## TG 58:8_22:6

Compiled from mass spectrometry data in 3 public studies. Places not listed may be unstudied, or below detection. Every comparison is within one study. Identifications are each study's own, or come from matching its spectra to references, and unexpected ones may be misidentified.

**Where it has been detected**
  blood plasma (Homo sapiens): 1 study
  umbilical cord blood plasma (Homo sapiens): 1 study
  entorhinal cortex (Mus musculus): 1 study
  primary visual cortex (Mus musculus): 1 study